Title: Slc40a1 Ferroportin in Mus musculus [Q9JHI9]

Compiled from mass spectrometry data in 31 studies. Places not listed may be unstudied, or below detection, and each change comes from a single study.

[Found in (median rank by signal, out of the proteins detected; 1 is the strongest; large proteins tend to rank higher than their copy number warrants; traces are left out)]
* splenic red pulp macrophages  #220 of 6400 (1 study)
* liver-recruited macrophages  #1200 of 4600 (1 study)
* bone marrow  #1600 of 7600 (2 studies, 1500 to 1700)
* reticulocytes  #830 of 1900 (1 study)
* spleen  #2500 of 8100 (7 studies, 840 to 3800)
* liver sinusoidal endothelial cells  #2700 of 6500 (1 study)
* intestinal epithelial cells  #3100 of 7300 (1 study)
* preosteoclasts  #3200 of 5600 (1 study)
* bone marrow-derived macrophages  #3100 of 5100 (1 study)
* CD4+ T cells  #4200 of 7100 (1 study)
* liver  #4900 of 7900 (7 studies, 3200 to 7000)
* microglia  #4900 of 7800 (2 studies, 3700 to 6100)

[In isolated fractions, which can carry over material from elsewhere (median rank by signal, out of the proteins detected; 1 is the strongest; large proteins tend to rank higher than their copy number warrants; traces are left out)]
* spleen, integral membranes  #270 of 2200 (1 study)

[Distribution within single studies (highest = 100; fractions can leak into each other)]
* spleen 100, bone marrow 43

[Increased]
* Lin-negative leukemia stem cells sorted from spleens of leukemic mice | Slc6a6 (TauT) knockout vs wild type | 2.9-fold (n=5)
* liver of mice | CDAHFD vs regular chow | 1.7-fold (n=6)
* liver of male C57BL/6 mice | CCl4 vs olive oil control | 1.4-fold (n=3)

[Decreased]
* EpCAM+ colonic epithelial cells sorted from distal colon of C57BL/6 mice | wild-type C. rodentium-attached cells (6 dpi) vs uninfected | 4.8-fold (n=3)
* EpCAM+ colonic epithelial cells sorted from distal colon of C57BL/6 mice | CRM12 C. rodentium-attached cells (6 dpi) vs uninfected | 3.9-fold (n=3)
* liver of C57BL/6J mice | 4 weeks vs 1 week of age | 2.4-fold (n=10)
* macrophages differentiated in culture from mouse Hoxb8 progenitors with M-CSF | poly(I:C) (10 µg/ml, 24 h) vs untrained | 1.5-fold (n=4)
* CD11b-positive microglia isolated from cerebrum of mice | APP NL-G-F knock-in vs wild type, 6 months old | 2.1-fold (n=3)
* CD11b-positive microglia isolated from cerebrum of mice | APP NL-G-F knock-in vs wild type, 12 months old | 2.3-fold (n=3)
* preosteoclasts derived from mouse bone marrow cells cultured with M-CSF | RANKL vs no RANKL, both with M-CSF and arginine | 2-fold (n=4)

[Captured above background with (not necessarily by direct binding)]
* acyl-biotin exchange pull-downs from immortalized mouse bone marrow-derived macrophages | hydroxylamine-treated vs no-hydroxylamine control, untreated cells | quantified only in untreated HA+ (n=3)
* acyl-biotin exchange pull-downs from immortalized mouse bone marrow-derived macrophages | hydroxylamine-treated vs no-hydroxylamine control, LPS-stimulated cells | quantified only in LPS HA+ (n=3)

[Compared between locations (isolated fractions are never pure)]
* Mus musculus | brain capillary fraction vs whole brain lysate | quantified only in brain capillaries (n=4)